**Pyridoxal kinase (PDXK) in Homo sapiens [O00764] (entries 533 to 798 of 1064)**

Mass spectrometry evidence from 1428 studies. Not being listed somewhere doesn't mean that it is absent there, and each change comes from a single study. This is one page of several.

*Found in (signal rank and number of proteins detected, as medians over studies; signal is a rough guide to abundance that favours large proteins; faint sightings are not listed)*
lung airway cells — rank 880 of 1500 (1 study)
HEK293 cells — rank 1800 of 5900 (49 studies, middle half 1300 to 2200)
KGN cells — rank 1500 of 4100 (3 studies, 1300 to 1900)
skin mast cells — rank 1200 of 2900 (1 study)
LPS141 cells — rank 1900 of 6600 (1 study)
liver sinusoidal endothelial cells — rank 1900 of 6800 (1 study)
HFFF-TERT fibroblasts (Homo sapiens with Human betaherpesvirus 5) — rank 1900 of 7000 (2 studies, 1500 to 2300)
fibroblastic foci — rank 1200 of 2700 (1 study)
RPE1 cells — rank 1400 of 3800 (4 studies, 810 to 2300)
HL-60 cells — rank 1700 of 5400 (5 studies, 1200 to 2600)
pancreatic duct-like organoids — rank 1600 of 5200 (2 studies, 1500 to 1800)
brain organoids (Homo sapiens with Oropouche virus) — rank 1700 of 5200 (1 study)
ileum — rank 1400 of 3500 (1 study)
paraganglioma — rank 1300 of 3500 (1 study)
THP-1 cells (Homo sapiens with Semliki Forest virus) — rank 1600 of 4900 (1 study)
cervical squamous cell carcinoma cells — rank 1800 of 6300 (1 study)
trophectoderm stem cells — rank 1300 of 3000 (1 study)
pancreatic neuroendocrine neoplasm — rank 1900 of 7000 (1 study)
heart — rank 1400 of 3500 (4 studies, 870 to 1700)
HEL92.1.7 cells — rank 1800 of 5800 (1 study)
placental villi (Homo sapiens with Zika virus) — rank 1300 of 3200 (1 study)
A2780 cells — rank 1800 of 6100 (4 studies, 860 to 4100)
surgical drain fluid — rank 950 of 1700 (1 study)
coronary artery endothelial cells — rank 1400 of 3900 (4 studies, 840 to 2500)
lung alveoli — rank 950 of 1700 (1 study)
AMO-1 cells — rank 1700 of 5300 (1 study)
uterine fluid — rank 1100 of 2400 (1 study)
SiHa cells — rank 880 of 1400 (1 study)
placenta — rank 930 of 1600 (3 studies, 650 to 1000)
Calu-3 cells — rank 2000 of 7400 (2 studies, 1200 to 2800)
DKFZ-BT40 cells — rank 1800 of 5600 (1 study)
MO3.13 cells — rank 1200 of 2600 (2 studies, 970 to 1400)
C1R cells — rank 1100 of 2200 (1 study)
A375 cells — rank 1800 of 5900 (14 studies, middle half 1200 to 2200)
iPSC-derived astrocytes (Homo sapiens with JC polyomavirus) — rank 2000 of 7600 (1 study)
hepatic stellate cells — rank 1900 of 6400 (1 study)
gastric cancer cell lines — rank 2000 of 7500 (1 study)
placental villi — rank 1300 of 3200 (1 study)
alveoli — rank 900 of 1400 (1 study)
HEL cells — rank 1800 of 5500 (1 study)
leukemic stem/progenitor cells — rank 2100 of 7800 (1 study)
iPSC-derived cardiomyocytes — rank 1900 of 6100 (6 studies, 1200 to 2500)
SNU-C5 cells — rank 2100 of 8000 (1 study)
MNT-1 cells — rank 1800 of 5800 (2 studies)
muscle-tendon tissue — rank 1300 of 3000 (1 study)
activated CD4+ T cells — rank 1400 of 3400 (1 study)
kidney tubules — rank 1700 of 5000 (1 study)
iPSC-derived dopaminergic neurons — rank 2300 of 8800 (1 study)
SCC13 cells — rank 1600 of 4400 (1 study)
DAOY cells — rank 1900 of 5900 (2 studies, 1200 to 2500)
stem cell-derived cerebral organoids — rank 1800 of 5600 (1 study)
peripheral blood mononuclear cells — rank 1900 of 5900 (5 studies, 1200 to 2700)
white blood cells — rank 1100 of 2100 (2 studies, 380 to 1800)
induced pluripotent stem cells — rank 2100 of 7500 (16 studies, middle half 1500 to 3000)
osteosarcoma cells — rank 2000 of 7100 (1 study)
BE(2)-C cells — rank 2100 of 7400 (1 study)
Huh1 cells — rank 1900 of 5900 (2 studies, 1700 to 2000)
endometrial stromal cells — rank 870 of 1300 (1 study)
GSC456 glioblastoma stem cells — rank 2000 of 7000 (1 study)
EOL-1 cells — rank 1900 of 5900 (1 study)
seminal vesicle — rank 1000 of 1800 (1 study)
CD34+ hematopoietic stem/progenitor cells — rank 2000 of 7000 (1 study)
MIA PaCa-2 cells — rank 1700 of 5000 (12 studies, middle half 1100 to 2000)
neurons — rank 1900 of 5800 (1 study)
low-grade serous ovarian cancer cells — rank 1400 of 3400 (1 study)
triple-negative breast cancer cells — rank 1200 of 2300 (1 study)
BT-549 cells — rank 1900 of 5900 (4 studies, 1200 to 2600)
T47D cells — rank 1600 of 4300 (8 studies, middle half 990 to 2100)
HK-2 cells (Homo sapiens with Severe acute respiratory syndrome coronavirus 2) — rank 1600 of 4300 (1 study)
glioblastoma cells — rank 1500 of 3600 (7 studies, 600 to 2000)
LNCaP AI cells — rank 2000 of 6700 (1 study)
MEG-01 cells — rank 2100 of 7300 (2 studies, 1500 to 2700)
craniopharyngioma — rank 1500 of 3600 (1 study)
double-positive cells — rank 1900 of 5800 (1 study)
iPSC-derived myoblasts — rank 1900 of 5700 (1 study)
2102Ep cells — rank 1400 of 3200 (1 study)
Ewing sarcoma cells — rank 2200 of 7300 (1 study)
A431 cells — rank 1700 of 4400 (3 studies, 650 to 4600)
kidney organoids — rank 1600 of 3800 (2 studies, 1100 to 2100)
bone marrow stromal cells — rank 1400 of 2800 (2 studies, 380 to 2300)
cholangiocytes — rank 2200 of 7500 (1 study)
epidermis — rank 1300 of 2600 (1 study)
MDA-MB-231 cells — rank 1800 of 4600 (32 studies, middle half 1200 to 2100)
naive pluripotent stem cells — rank 1700 of 4300 (1 study)
MOLM-13 cells — rank 1800 of 4800 (4 studies, 1400 to 2500)
peripheral blood leukocytes — rank 1700 of 4100 (1 study)
anterior lens capsule — rank 1900 of 5500 (1 study)
Hs 766T cells — rank 1300 of 2400 (2 studies, 960 to 1600)
melanoma tumor — rank 1400 of 2700 (1 study)
iPSC-derived retinal pigment epithelium — rank 2300 of 7600 (1 study)
skeletal muscle — rank 1400 of 2800 (10 studies, middle half 1200 to 1700)
peripheral blood leukemia cells — rank 2000 of 5600 (3 studies, 1800 to 2600)
trigeminal ganglion — rank 1300 of 2300 (1 study)
H1792 cells — rank 1400 of 2900 (1 study)
3D bone model — rank 1500 of 3300 (1 study)
ES-2 cells — rank 1800 of 4800 (1 study)
chorionic villi — rank 1000 of 1500 (1 study)
hCMEC/D3 cells — rank 2000 of 5500 (2 studies, 1700 to 2200)
spleen — rank 1500 of 3200 (1 study)
HT-1080 cells — rank 1900 of 5000 (5 studies, 710 to 3400)
neural stem cells — rank 2400 of 8400 (2 studies, 2400 to 2500)
colon submucosa/wall — rank 1500 of 3000 (1 study)
T-REx-293 cells — rank 2200 of 7100 (2 studies, 1800 to 2700)
HaCaT cells (Homo sapiens with Human alphaherpesvirus 1) — rank 2000 of 5800 (1 study)
mobilized peripheral blood CD34+ cells — rank 2400 of 8300 (1 study)
H1299 cells — rank 2300 of 7300 (3 studies, 1300 to 2700)
Flp-In T-REx 293 cells — rank 2400 of 8300 (1 study)
glomerulus — rank 1200 of 1900 (3 studies, 1000 to 2000)
KARPAS-45 cells — rank 1600 of 3400 (1 study)
peripheral blood AML blasts — rank 2000 of 5500 (1 study)
WaGa cells (Homo sapiens with Merkel cell polyomavirus) — rank 1700 of 4200 (1 study)
gingival fibroblasts (Homo sapiens with Human alphaherpesvirus 1) — rank 1900 of 5200 (1 study)
HCT-15 cells — rank 2100 of 5900 (2 studies, 1100 to 3000)
MelJuSo cells — rank 1900 of 5000 (2 studies, 1800 to 2000)
A431/CCKBR cells — rank 1600 of 3500 (1 study)
skin fibroblasts — rank 1700 of 3900 (8 studies, middle half 1000 to 2200)
THP-1 macrophages (Homo sapiens with Vaccinia virus) — rank 2300 of 7200 (1 study)
H1975 cells — rank 1500 of 3000 (1 study)
NCI-H2030 cells — rank 2000 of 5600 (2 studies, 940 to 3100)
HEK293A cells — rank 1800 of 4400 (1 study)
adipose tissue mast cells — rank 1500 of 3000 (1 study)
endothelial cells — rank 1800 of 4300 (1 study)
LM2 cells — rank 2400 of 7400 (1 study)
MRC-5 cells (Homo sapiens with Simian adenovirus Y25 with Severe acute respiratory syndrome coronavirus 2) — rank 2100 of 5900 (1 study)
T cells — rank 1700 of 3900 (6 studies, 970 to 2000)
Flp-In 293 cells — rank 2400 of 7700 (1 study)
metastatic pancreatic ductal adenocarcinoma tumor — rank 2300 of 7000 (1 study)
iPSC-derived cardiomyocyte differentiation culture — rank 1800 of 4400 (1 study)
Ishikawa cells — rank 2000 of 5400 (2 studies, 400 to 3700)
BT-474 cells — rank 2100 of 5800 (4 studies, 1100 to 2700)
right atrial appendage — rank 1800 of 3900 (1 study)
acute myeloid leukemia cells — rank 1800 of 4300 (1 study)
H1688 cells — rank 1300 of 2200 (1 study)
PEO1 cells — rank 2200 of 6300 (1 study)
neuroepithelial stem cells — rank 1600 of 3200 (1 study)
cortical plate — rank 1400 of 2600 (1 study)
SK-MEL-239 cells — rank 1900 of 4700 (1 study)
RMG-1 cells — rank 1400 of 2500 (1 study)
Kasumi-1 cells — rank 1900 of 4500 (3 studies, 1800 to 2200)
skeletal muscle fibers — rank 1500 of 2700 (2 studies, 800 to 2200)
anus — rank 1400 of 2600 (1 study)
MOLT-16 cells — rank 1700 of 3400 (1 study)
intestine — rank 1500 of 2600 (1 study)
LNCaP-abl cells — rank 1300 of 1900 (1 study)
induced neurons — rank 2200 of 5900 (5 studies, 1600 to 3800)
NALM-6 cells — rank 2600 of 8100 (1 study)
HFFF-TERT fibroblasts — rank 2400 of 6900 (2 studies, 2100 to 2800)
HFFF-TERT fibroblasts (Homo sapiens with Vaccinia virus) — rank 2400 of 6900 (2 studies, 2100 to 2800)
decidua — rank 1300 of 1900 (1 study)
tumor — rank 2300 of 6200 (1 study)
embryonic stem cells — rank 2500 of 7200 (5 studies, 1400 to 4600)
skin-derived mast cells — rank 1900 of 4100 (1 study)
mesangial cells — rank 2400 of 6800 (1 study)
HFFF2 cells — rank 2400 of 6700 (1 study)
nasal mucosa — rank 1900 of 4000 (1 study)
umbilical cord blood — rank 1400 of 2200 (1 study)
trophoblast stem cells — rank 2100 of 5200 (2 studies, 1400 to 2900)
amniotic fluid cells — rank 1500 of 2700 (1 study)
MDA-MB-231-LM2 cells — rank 2200 of 5600 (1 study)
NCI-H1568 cells — rank 2500 of 7200 (1 study)
frontal lobe — rank 1600 of 2900 (1 study)
HPNE cells — rank 2100 of 4900 (1 study)
HFF cells infected with parasites (Toxoplasma gondii with Homo sapiens) — rank 1900 of 4000 (1 study)
CD4+CCR6+ T cells — rank 2100 of 5000 (1 study)
SW1710 cells — rank 1500 of 2500 (1 study)
hematopoietic stem cells — rank 1800 of 3500 (1 study)
PL45 cells — rank 1500 of 2500 (1 study)
451Lu cells — rank 1900 of 4000 (1 study)
C-28/I2 cells — rank 1900 of 3800 (1 study)
HAP1 cells — rank 2600 of 7000 (12 studies, middle half 1900 to 3100)
SK-N-SH cells (Homo sapiens with West Nile virus) — rank 1700 of 3200 (1 study)
LUHMES cells — rank 2100 of 4700 (2 studies, 1900 to 2400)
ECRF24 cells — rank 1800 of 3300 (1 study)
U251 cells — rank 2600 of 6600 (2 studies, 1200 to 3900)
dermal microvascular endothelial cells — rank 2600 of 6700 (2 studies, 1400 to 3700)
TEX cells — rank 2600 of 6800 (1 study)
Ewing sarcoma xenograft tumors (Homo sapiens with Mus musculus) — rank 2400 of 5600 (1 study)
B cells — rank 2200 of 4900 (2 studies, 1200 to 3200)
EA.hy926 cells — rank 2800 of 7900 (2 studies, 2600 to 3000)
A375R cells — rank 2400 of 5600 (1 study)
iPS cells — rank 2000 of 3800 (4 studies, 1600 to 2000)
SK-N-SH cells (Homo sapiens with Japanese encephalitis virus) — rank 1800 of 3200 (1 study)
ventricular zone — rank 1600 of 2600 (1 study)
myospheres — rank 1600 of 2500 (1 study)
dermal lymphatic endothelial cells — rank 2200 of 4600 (1 study)
pluripotent stem cell-derived neurons — rank 2100 of 4100 (1 study)
WM239A cells — rank 2700 of 7200 (1 study)
T-ALL cells — rank 2200 of 4800 (2 studies, 1400 to 3100)
testis — rank 2000 of 3900 (2 studies, 640 to 3400)
valve interstitial cells — rank 2800 of 7600 (1 study)
LOUCY cells — rank 2000 of 3600 (1 study)
cancer-associated fibroblasts — rank 2700 of 6700 (2 studies, 2400 to 2900)
differentiated neurons — rank 1800 of 3200 (1 study)
glioblastoma stem cells — rank 1900 of 3400 (1 study)
iPSC-derived neuronal cells — rank 2800 of 7600 (1 study)
CD34+ bone marrow cells — rank 2100 of 4100 (1 study)
pluripotent stem cells — rank 2500 of 5600 (1 study)
HSB-2 cells — rank 1900 of 3300 (1 study)
AC16 cells (Homo sapiens with Severe acute respiratory syndrome coronavirus 2) — rank 2200 of 4400 (1 study)
U1 cells (Homo sapiens with Human immunodeficiency virus 1) — rank 2600 of 6400 (1 study)
KG-1 cells — rank 2600 of 6000 (1 study)
TT cells — rank 3000 of 8100 (1 study)
SH-SY5Y cells — rank 2900 of 7500 (13 studies, middle half 1900 to 4100)
pancreatic β-like cell spheroids — rank 1600 of 2400 (1 study)
Jurkat cells — rank 2700 of 6300 (12 studies, middle half 1800 to 2900)
Expi293F cells — rank 1900 of 3400 (1 study)
NBL-S cells — rank 2100 of 3900 (1 study)
RD cells (Homo sapiens with Enterovirus A71) — rank 1700 of 2600 (1 study)
diffuse intrinsic pontine glioma cells — rank 1700 of 2600 (1 study)
92-1 cells — rank 1800 of 2900 (1 study)
HFFF2 cells (Homo sapiens with Human betaherpesvirus 5) — rank 2800 of 6800 (1 study)
Huh7 cells (Homo sapiens with SARS coronavirus) — rank 2700 of 6500 (1 study)
cancer cell lines — rank 2900 of 6900 (2 studies, 2600 to 3100)
SEM cells — rank 3100 of 8100 (1 study)
SU.86.86 cells — rank 3100 of 7900 (1 study)
fibroblasts — rank 2900 of 6800 (5 studies, 1000 to 3600)
RD cells — rank 3100 of 7700 (2 studies, 2700 to 3500)
hESC-derived organoids — rank 3000 of 7200 (1 study)
T2 cells — rank 2400 of 4700 (1 study)
OCI-Ly1 cells — rank 3200 of 7900 (1 study)
SK-N-SH cells — rank 2000 of 3300 (1 study)
143B cells — rank 2400 of 4500 (1 study)
COR-L24 cells — rank 3400 of 8500 (1 study)
OMM2.5 cells — rank 2100 of 3400 (1 study)
brain microvascular endothelial cells — rank 2600 of 4900 (5 studies, 2000 to 3000)
JJN-3 cells — rank 3400 of 8400 (1 study)
PEER cells — rank 2200 of 3400 (1 study)
epidermal keratinocytes — rank 2000 of 2900 (3 studies, 580 to 2100)
blood platelets — rank 2400 of 4100 (1 study)
RC-K8 cells — rank 3300 of 7800 (1 study)
imBMEP-A cells — rank 2300 of 3500 (1 study)
CuFi-5 cells — rank 2300 of 3700 (1 study)
embryoid bodies — rank 3300 of 7200 (1 study)
umbilical vein endothelial cells — rank 2800 of 5400 (5 studies, 840 to 3700)
proximal tubular epithelial cells — rank 3100 of 6400 (1 study)
bladder cancer cell lines — rank 2700 of 4900 (1 study)
SK-N-SH cells (Homo sapiens with Severe acute respiratory syndrome coronavirus 2) — rank 2700 of 4600 (1 study)
KBM-7 cells — rank 3400 of 7500 (1 study)
blood — rank 2300 of 3400 (1 study)
KM12 cells — rank 3000 of 5500 (2 studies, 2900 to 3000)
iPSC-derived podocytes — rank 2400 of 3400 (1 study)
KG-1a cells — rank 3100 of 6000 (1 study)
CCRF-CEM cells — rank 2400 of 3600 (1 study)
Hs 578T cells — rank 3100 of 5800 (1 study)
AML cells — rank 3100 of 5800 (4 studies, 2400 to 4400)
HLE-B3 cells — rank 2800 of 4600 (1 study)
293T cells — rank 3100 of 5400 (2 studies, 1500 to 4600)
chronic lymphocytic leukemia cells — rank 2600 of 3800 (3 studies, 1300 to 2600)
Hep3B2.1-7 cells — rank 3400 of 6600 (1 study)
SK-MEL-2 cells — rank 3400 of 6600 (1 study)
KCNR cells — rank 3900 of 8700 (1 study)
cultured breast cell line — rank 3600 of 6900 (1 study)
iPSC-derived neural cells — rank 3900 of 8300 (1 study)
CD8+ CAR-T cells — rank 3400 of 6400 (1 study)
SK-N-BE(2) cells — rank 3500 of 6600 (2 studies)
astrocytes — rank 3000 of 4800 (2 studies, 2700 to 3300)
OV231 cells — rank 3700 of 7200 (1 study)
UM-UC-3 cells — rank 3200 of 5200 (1 study)
SNU-423 cells — rank 3700 of 6600 (1 study)
Huh7 cells (Homo sapiens with Severe acute respiratory syndrome coronavirus 2) — rank 3500 of 5900 (2 studies, 1700 to 5300)
SK-N-BE(2) cells (Homo sapiens with Human alphaherpesvirus 3) — rank 3400 of 5600 (1 study)
astrocytes (Homo sapiens with Human immunodeficiency virus 1 with Severe acute respiratory syndrome coronavirus 2) — rank 3400 of 5600 (1 study)
astrocytes (Homo sapiens with Severe acute respiratory syndrome coronavirus 2) — rank 3400 of 5600 (1 study)
MOLT-4 cells — rank 3500 of 5600 (2 studies)
K029A cells — rank 3700 of 6300 (1 study)
RS4;11 cells — rank 3600 of 5800 (1 study)